Title: HMGB3 High mobility group B protein 3 in Arabidopsis thaliana

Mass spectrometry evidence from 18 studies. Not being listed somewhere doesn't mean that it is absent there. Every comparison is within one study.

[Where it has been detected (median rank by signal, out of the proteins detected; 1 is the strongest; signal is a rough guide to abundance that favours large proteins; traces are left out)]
mature pollen  #1100 of 3700 (1 study)
whole plant  #1500 of 6500 (3 studies, 250 to 3000)
seedling  #1800 of 5600 (6 studies, 280 to 3800)
seed  #2200 of 7800 (1 study)
shoot  #2000 of 6000 (3 studies, 1000 to 3300)
leaf  #2400 of 3700 (1 study)
root  #3400 of 7300 (2 studies, 3000 to 3900)

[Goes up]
pNHP1 line vs wild type, in leaves of 28-day-old Arabidopsis thaliana plants: 2.3× (n=3)
pNHP2 line vs wild type, in leaves of 28-day-old Arabidopsis thaliana plants: 2.4× (n=3)

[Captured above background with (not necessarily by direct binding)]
histone H2B-TurboID pull-down vs nuclear TurboID-YFP control, in biotin-labelled streptavidin pull-downs from transgenic Arabidopsis thaliana seedlings expressing nuclear TurboID-YFP: 5.7× (n=3)

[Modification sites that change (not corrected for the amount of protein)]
K61 ubiquitination (K-ε-GG) (P93047): dexamethasone (10 µM, 6 h, VND7 induction) vs mock, in VND7-VP16-GR line, in 10-day-old Arabidopsis thaliana seedlings: 1.6× higher (n=4)
S134 phosphorylation (P93047): phosphate vs phosphite, in Arabidopsis thaliana suspension cell cultures: 6.9× lower (n=3)